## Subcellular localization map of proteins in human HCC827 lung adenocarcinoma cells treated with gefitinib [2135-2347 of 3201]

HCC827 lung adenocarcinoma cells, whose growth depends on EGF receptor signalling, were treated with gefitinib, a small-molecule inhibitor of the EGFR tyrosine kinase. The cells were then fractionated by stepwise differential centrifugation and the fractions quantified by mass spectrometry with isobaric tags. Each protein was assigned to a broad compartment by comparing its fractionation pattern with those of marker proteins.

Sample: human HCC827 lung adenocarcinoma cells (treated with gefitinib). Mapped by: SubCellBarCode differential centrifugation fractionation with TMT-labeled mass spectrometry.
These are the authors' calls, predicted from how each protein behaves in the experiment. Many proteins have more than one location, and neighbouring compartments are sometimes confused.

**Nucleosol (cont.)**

| symbol | protein id | description | note |
| --- | --- | --- | --- |
| FKBP2 | P26885 | Peptidyl-prolyl cis-trans isomerase FKBP2 | UniProt's location: endoplasmic reticulum |
| FKBP5 | Q13451 | Peptidyl-prolyl cis-trans isomerase FKBP5 |  |
| FKBP7 | Q9Y680 | Peptidyl-prolyl cis-trans isomerase FKBP7 | UniProt's location: endoplasmic reticulum |
| FKBP9 | O95302 | Peptidyl-prolyl cis-trans isomerase FKBP9 | UniProt's location: endoplasmic reticulum |
| FNBP4 | Q8N3X1 | Formin-binding protein 4 |  |
| FOXK1 | P85037 | Forkhead box protein K1 |  |
| FOXK2 | Q01167 | Forkhead box protein K2 |  |
| FOXP1 | Q9H334 | Forkhead box protein P1 |  |
| FOXP4 | Q8IVH2 | Forkhead box protein P4 |  |
| FSTL1 | Q12841 | Follistatin-related protein 1 | UniProt's location: secreted |
| FUCA1 | P04066 | Tissue alpha-L-fucosidase | UniProt's location: lysosome |
| FUCA2 | Q9BTY2 | Plasma alpha-L-fucosidase | UniProt's location: secreted |
| GABPB2 | Q8TAK5 | GA-binding protein subunit beta-2 |  |
| GALNS | P34059 | N-acetylgalactosamine-6-sulfatase | UniProt's location: lysosome |
| GANAB | Q14697 | Neutral alpha-glucosidase AB | UniProt's location: endoplasmic reticulum and Golgi |
| GCC1 | Q96CN9 | GRIP and coiled-coil domain-containing protein 1 | UniProt's location: cytoplasm and Golgi |
| GCC2 | Q8IWJ2 | GRIP and coiled-coil domain-containing protein 2 | UniProt's location: cytoplasm and Golgi |
| GEN1 | Q17RS7 | Flap endonuclease GEN homolog 1 |  |
| GIGYF2 | Q6Y7W6 | GRB10-interacting GYF protein 2 |  |
| GLA | P06280 | Alpha-galactosidase A | UniProt's location: lysosome |
| GMEB1 | Q9Y692 | Glucocorticoid modulatory element-binding protein 1 |  |
| GMEB2 | Q9UKD1 | Glucocorticoid modulatory element-binding protein 2 |  |
| GNS | P15586 | N-acetylglucosamine-6-sulfatase | UniProt's location: lysosome |
| GOLGA4 | Q13439 | Golgin subfamily A member 4 | UniProt's location: cytoplasm and Golgi |
| GOPC | Q9HD26 | Golgi-associated PDZ and coiled-coil motif-containing protein | UniProt's location: cytoplasm and Golgi |
| GPATCH1 | Q9BRR8 | G patch domain-containing protein 1 |  |
| GPATCH8 | Q9UKJ3 | G patch domain-containing protein 8 |  |
| GPBP1 | Q86WP2 | Vasculin |  |
| GPBP1L1 | Q9HC44 | Vasculin-like protein 1 |  |
| GTF2H1 | P32780 | General transcription factor IIH subunit 1 |  |
| GTF2H3 | Q13889 | General transcription factor IIH subunit 3 |  |
| GTF2H4 | Q92759 | General transcription factor IIH subunit 4 |  |
| GTF2H5 | Q6ZYL4 | General transcription factor IIH subunit 5 |  |
| H6PD | O95479 | GDH/6PGL endoplasmic bifunctional protein | UniProt's location: endoplasmic reticulum |
| HCFC1 | P51610 | Host cell factor 1 |  |
| HDAC1 | Q13547 | Histone deacetylase 1 |  |
| HDAC2 | Q92769 | Histone deacetylase 2 |  |
| HDLBP | Q00341 | Vigilin |  |
| HECA | Q9UBI9 | Headcase protein homolog |  |
| HELLS | Q9NRZ9 | Lymphoid-specific helicase |  |
| HEXA | P06865 | Beta-hexosaminidase subunit alpha | UniProt's location: lysosome |
| HEXB | P07686 | Beta-hexosaminidase subunit beta | UniProt's location: lysosome and cytoplasmic vesicle |
| HEXIM1 | O94992 | Protein HEXIM1 |  |
| HIRIP3 | Q9BW71 | HIRA-interacting protein 3 |  |
| HIVEP1 | P15822 | Zinc finger protein 40 |  |
| HMG20B | Q9P0W2 | SWI/SNF-related matrix-associated actin-dependent regulator of chromatin subfamily E member 1-related |  |
| HMGXB3 | Q12766 | HMG domain-containing protein 3 |  |
| HNRNPK | P61978 | Heterogeneous nuclear ribonucleoprotein K |  |
| HNRNPLL | Q8WVV9 | Heterogeneous nuclear ribonucleoprotein L-like |  |
| HOMEZ | Q8IX15 | Homeobox and leucine zipper protein Homez |  |
| HSF2 | Q03933 | Heat shock factor protein 2 |  |
| HSP90B1 | P14625 | Endoplasmin | UniProt's location: endoplasmic reticulum and sarcoplasmic reticulum lumen |
| HTATSF1 | O43719 | 17S U2 SnRNP complex component HTATSF1 |  |
| HTRA2 | O43464 | Serine protease HTRA2, mitochondrial | UniProt's location: mitochondrion and endoplasmic reticulum |
| HYOU1 | Q9Y4L1 | Hypoxia up-regulated protein 1 | UniProt's location: endoplasmic reticulum |
| IDS | P22304 | Iduronate 2-sulfatase | UniProt's location: lysosome |
| IDUA | P35475 | Alpha-L-iduronidase | UniProt's location: lysosome |
| IFRD1 | O00458 | Interferon-related developmental regulator 1 |  |
| IFT20 | Q8IY31 | Intraflagellar transport protein 20 homolog | UniProt's location: Golgi and cytoplasm |
| IL4I1 | Q96RQ9 | L-amino-acid oxidase | UniProt's location: secreted and lysosome |
| INIP | Q9NRY2 | SOSS complex subunit C |  |
| INTS3 | Q68E01 | Integrator complex subunit 3 |  |
| IQCC | Q4KMZ1 | IQ domain-containing protein C |  |
| IRF2 | P14316 | Interferon regulatory factor 2 |  |
| ISCA1 | Q9BUE6 | Iron-sulfur cluster assembly 1 homolog, mitochondrial | UniProt's location: mitochondrion |
| IWS1 | Q96ST2 | Protein IWS1 homolog |  |
| JMJD1C | Q15652 | Probable JmjC domain-containing histone demethylation protein 2C |  |
| JMJD6 | Q6NYC1 | Bifunctional arginine demethylase and lysyl-hydroxylase JMJD6 |  |
| JMJD8 | Q96S16 | JmjC domain-containing protein 8 | UniProt's location: endoplasmic reticulum and cytoplasm |
| KBTBD6 | Q86V97 | Kelch repeat and BTB domain-containing protein 6 |  |
| KBTBD7 | Q8WVZ9 | Kelch repeat and BTB domain-containing protein 7 |  |
| KDM1A | O60341 | Lysine-specific histone demethylase 1A |  |
| KDM3A | Q9Y4C1 | Lysine-specific demethylase 3A |  |
| KDM4B | O94953 | Lysine-specific demethylase 4B |  |
| KDM5C | P41229 | Lysine-specific demethylase 5C |  |
| KDM6A | O15550 | Lysine-specific demethylase 6A |  |
| KHDRBS1 | Q07666 | KH domain-containing, RNA-binding, signal transduction-associated protein 1 |  |
| KHSRP | Q92945 | Far upstream element-binding protein 2 |  |
| KIAA1671 | Q9BY89 | Uncharacterized protein KIAA1671 |  |
| KIF4A | O95239 | Chromosome-associated kinesin KIF4A |  |
| KIFC1 | Q9BW19 | Kinesin-like protein KIFC1 |  |
| KLF3 | P57682 | Krueppel-like factor 3 |  |
| KLF5 | Q13887 | Krueppel-like factor 5 |  |
| KMT2D | O14686 | Histone-lysine N-methyltransferase 2D |  |
| LARP7 | Q4G0J3 | La-related protein 7 |  |
| LDB1 | Q86U70 | LIM domain-binding protein 1 |  |
| LEO1 | Q8WVC0 | RNA polymerase-associated protein LEO1 |  |
| LGMN | Q99538 | Legumain | UniProt's location: lysosome |
| LIG1 | P18858 | DNA ligase 1 |  |
| LIG3 | P49916 | DNA ligase 3 |  |
| LIMCH1 | Q9UPQ0 | LIM and calponin homology domains-containing protein 1 | UniProt's location: cytoplasm and cytoskeleton |
| LIN37 | Q96GY3 | Protein lin-37 homolog |  |
| LIN52 | Q52LA3 | Protein lin-52 homolog |  |
| LIN54 | Q6MZP7 | Protein lin-54 homolog |  |
| LIN9 | Q5TKA1 | Protein lin-9 homolog |  |
| LMO7 | Q8WWI1 | LIM domain only protein 7 |  |
| LRPAP1 | P30533 | Alpha-2-macroglobulin receptor-associated protein | UniProt's location: rough endoplasmic reticulum lumen and endoplasmic reticulum |
| LRRC41 | Q15345 | Leucine-rich repeat-containing protein 41 |  |
| LUC7L | Q9NQ29 | Putative RNA-binding protein Luc7-like 1 |  |
| LUC7L3 | O95232 | Luc7-like protein 3 |  |
| LUZP1 | Q86V48 | Leucine zipper protein 1 |  |
| LZTS2 | Q9BRK4 | Leucine zipper putative tumor suppressor 2 | UniProt's location: cytoplasm and cytoskeleton |
| MAML1 | Q92585 | Mastermind-like protein 1 |  |
| MAMLD1 | Q13495 | Mastermind-like domain-containing protein 1 |  |
| MAN2B1 | O00754 | Lysosomal alpha-mannosidase | UniProt's location: lysosome |
| MAN2B2 | Q9Y2E5 | Epididymis-specific alpha-mannosidase | UniProt's location: secreted |
| MANBA | O00462 | Beta-mannosidase | UniProt's location: lysosome |
| MANF | P55145 | Mesencephalic astrocyte-derived neurotrophic factor | UniProt's location: secreted and endoplasmic reticulum |
| MASTL | Q96GX5 | Serine/threonine-protein kinase greatwall |  |
| MAX | P61244 | Protein max |  |
| MBD3 | O95983 | Methyl-CpG-binding domain protein 3 |  |
| MBD6 | Q96DN6 | Methyl-CpG-binding domain protein 6 |  |
| MBIP | Q9NS73 | MAP3K12-binding inhibitory protein 1 |  |
| MBNL1 | Q9NR56 | Muscleblind-like protein 1 |  |
| MCM2 | P49736 | DNA replication licensing factor MCM2 |  |
| MCM3 | P25205 | DNA replication licensing factor MCM3 |  |
| MCM4 | P33991 | DNA replication licensing factor MCM4 |  |
| MCM5 | P33992 | DNA replication licensing factor MCM5 |  |
| MCM6 | Q14566 | DNA replication licensing factor MCM6 |  |
| MCM7 | P33993 | DNA replication licensing factor MCM7 |  |
| MED15 | Q96RN5 | Mediator of RNA polymerase II transcription subunit 15 |  |
| MEPCE | Q7L2J0 | 7SK snRNA methylphosphate capping enzyme |  |
| MIER1 | Q8N108 | Mesoderm induction early response protein 1 |  |
| MIER2 | Q8N344 | Mesoderm induction early response protein 2 |  |
| MIER3 | Q7Z3K6 | Mesoderm induction early response protein 3 |  |
| MINPP1 | Q9UNW1 | Multiple inositol polyphosphate phosphatase 1 | UniProt's location: endoplasmic reticulum and secreted |
| MLH3 | Q9UHC1 | DNA mismatch repair protein Mlh3 |  |
| MLLT1 | Q03111 | Protein ENL |  |
| MLLT3 | P42568 | Protein AF-9 |  |
| MMS22L | Q6ZRQ5 | Protein MMS22-like |  |
| MNAT1 | P51948 | CDK-activating kinase assembly factor MAT1 |  |
| MNT | Q99583 | Max-binding protein MNT |  |
| MORC2 | Q9Y6X9 | ATPase MORC2 |  |
| MORC3 | Q14149 | MORC family CW-type zinc finger protein 3 |  |
| MORF4L1 | Q9UBU8 | Mortality factor 4-like protein 1 |  |
| MPG | P29372 | DNA-3-methyladenine glycosylase |  |
| MRGBP | Q9NV56 | MRG/MORF4L-binding protein |  |
| MSH2 | P43246 | DNA mismatch repair protein Msh2 |  |
| MSH3 | P20585 | DNA mismatch repair protein Msh3 |  |
| MSH6 | P52701 | DNA mismatch repair protein Msh6 |  |
| MTBP | Q96DY7 | Mdm2-binding protein |  |
| MUTYH | Q9UIF7 | Adenine DNA glycosylase |  |
| MYBL1 | P10243 | Myb-related protein A |  |
| MYBL2 | P10244 | Myb-related protein B |  |
| MYLK | Q15746 | Myosin light chain kinase, smooth muscle | UniProt's location: cytoplasm and cell projection |
| MYSM1 | Q5VVJ2 | Deubiquitinase MYSM1 |  |
| NABP2 | Q9BQ15 | SOSS complex subunit B1 |  |
| NAGA | P17050 | Alpha-N-acetylgalactosaminidase | UniProt's location: lysosome |
| NASP | P49321 | Nuclear autoantigenic sperm protein |  |
| NBN | O60934 | Nibrin |  |
| NCAPH2 | Q6IBW4 | Condensin-2 complex subunit H2 |  |
| NCOA1 | Q15788 | Nuclear receptor coactivator 1 |  |
| NCOA2 | Q15596 | Nuclear receptor coactivator 2 |  |
| NCOA3 | Q9Y6Q9 | Nuclear receptor coactivator 3 |  |
| NCOA6 | Q14686 | Nuclear receptor coactivator 6 |  |
| NCOR2 | Q9Y618 | Nuclear receptor corepressor 2 |  |
| NELFA | Q9H3P2 | Negative elongation factor A |  |
| NELFB | Q8WX92 | Negative elongation factor B |  |
| NELFCD | Q8IXH7 | Negative elongation factor C/D |  |
| NELFE | P18615 | Negative elongation factor E |  |
| NENF | Q9UMX5 | Neudesin | UniProt's location: secreted and extracellular space |
| NFYB | P25208 | Nuclear transcription factor Y subunit beta |  |
| NONO | Q15233 | Non-POU domain-containing octamer-binding protein |  |
| NPC2 | P61916 | NPC intracellular cholesterol transporter 2 | UniProt's location: secreted and endoplasmic reticulum |
| NRDE2 | Q9H7Z3 | Nuclear exosome regulator NRDE2 |  |
| NRF1 | Q16656 | Nuclear respiratory factor 1 |  |
| NSL1 | Q96IY1 | Kinetochore-associated protein NSL1 homolog |  |
| NSRP1 | Q9H0G5 | Nuclear speckle splicing regulatory protein 1 |  |
| NUDT21 | O43809 | Cleavage and polyadenylation specificity factor subunit 5 |  |
| OTUD5 | Q96G74 | OTU domain-containing protein 5 |  |
| P4HB | P07237 | Protein disulfide-isomerase | UniProt's location: endoplasmic reticulum and melanosome |
| PABPN1 | Q86U42 | Polyadenylate-binding protein 2 |  |
| PAF1 | Q8N7H5 | RNA polymerase II-associated factor 1 homolog |  |
| PAPOLG | Q9BWT3 | Poly(A) polymerase gamma |  |
| PARP1 | P09874 | Poly [ADP-ribose] polymerase 1 |  |
| PAXIP1 | Q6ZW49 | PAX-interacting protein 1 |  |
| PBX1 | P40424 | Pre-B-cell leukemia transcription factor 1 |  |
| PBX2 | P40425 | Pre-B-cell leukemia transcription factor 2 |  |
| PBX3 | P40426 | Pre-B-cell leukemia transcription factor 3 |  |
| PCF11 | O94913 | Pre-mRNA cleavage complex 2 protein Pcf11 |  |
| PCGF5 | Q86SE9 | Polycomb group RING finger protein 5 |  |
| PDIA3 | P30101 | Protein disulfide-isomerase A3 | UniProt's location: endoplasmic reticulum and melanosome |
| PDIA4 | P13667 | Protein disulfide-isomerase A4 | UniProt's location: endoplasmic reticulum and melanosome |
| PDIA6 | Q15084 | Protein disulfide-isomerase A6 | UniProt's location: endoplasmic reticulum and cell membrane |
| PDLIM2 | Q96JY6 | PDZ and LIM domain protein 2 |  |
| PDS5A | Q29RF7 | Sister chromatid cohesion protein PDS5 homolog A |  |
| PER1 | O15534 | Period circadian protein homolog 1 |  |
| PHF21A | Q96BD5 | PHD finger protein 21A |  |
| PIAS4 | Q8N2W9 | E3 SUMO-protein ligase PIAS4 |  |
| PKNOX1 | P55347 | Homeobox protein PKNOX1 |  |
| PLA2G15 | Q8NCC3 | Lysosomal phospholipase A and acyltransferase | UniProt's location: lysosome and secreted |
| PLD3 | Q8IV08 | 5'-3' exonuclease PLD3 | UniProt's location: endoplasmic reticulum and lysosome |
| PNKP | Q96T60 | Bifunctional polynucleotide phosphatase/kinase |  |
| POFUT1 | Q9H488 | GDP-fucose protein O-fucosyltransferase 1 | UniProt's location: endoplasmic reticulum |
| POFUT2 | Q9Y2G5 | GDP-fucose protein O-fucosyltransferase 2 | UniProt's location: endoplasmic reticulum and Golgi |
| POGLUT1 | Q8NBL1 | Protein O-glucosyltransferase 1 | UniProt's location: endoplasmic reticulum |
| POLB | P06746 | DNA polymerase beta |  |
| POLD1 | P28340 | DNA polymerase delta catalytic subunit |  |
| POLD2 | P49005 | DNA polymerase delta subunit 2 |  |
| POLD3 | Q15054 | DNA polymerase delta subunit 3 |  |
| POLE | Q07864 | DNA polymerase epsilon catalytic subunit A |  |
| POLE2 | P56282 | DNA polymerase epsilon subunit 2 |  |
| POU2F1 | P14859 | POU domain, class 2, transcription factor 1 |  |
| PPIC | P45877 | Peptidyl-prolyl cis-trans isomerase C | UniProt's location: cytoplasm |
| PPP1R10 | Q96QC0 | Serine/threonine-protein phosphatase 1 regulatory subunit 10 |  |
| PPP1R8 | Q12972 | Nuclear inhibitor of protein phosphatase 1 |  |
| PPP4R2 | Q9NY27 | Serine/threonine-protein phosphatase 4 regulatory subunit 2 |  |
| PPT1 | P50897 | Palmitoyl-protein thioesterase 1 | UniProt's location: lysosome and secreted |
| PPWD1 | Q96BP3 | Peptidylprolyl isomerase domain and WD repeat-containing protein 1 |  |
| PQBP1 | O60828 | Polyglutamine-binding protein 1 |  |
| PRC1 | O43663 | Protein regulator of cytokinesis 1 |  |
| PRCC | Q92733 | Proline-rich protein PRCC |  |
| PRCP | P42785 | Lysosomal Pro-X carboxypeptidase | UniProt's location: lysosome |